# Clostridioides difficile gabT (4-aminobutyrate aminotransferase)

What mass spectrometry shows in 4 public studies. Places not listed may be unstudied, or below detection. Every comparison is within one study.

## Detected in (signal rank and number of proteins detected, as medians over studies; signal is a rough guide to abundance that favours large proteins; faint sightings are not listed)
* cultured cells; #350 of 1600 (3 studies, 280 to 780)
* cultured cells (Clostridioides difficile with Agathobacter rectalis); #510 of 1700 (1 study)

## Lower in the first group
* Clostridioides difficile ATCC 9689 cells grown in RCM medium in a transwell bottom chamber; co-culture with Bifidobacterium longum (separated by transwell membrane, 10 h) vs monoculture: 3× (n=4)
* Clostridioides difficile 630 grown anaerobically in mGAM medium; co-culture with Agathobacter rectalis vs mono-culture: 2.2× (n=4)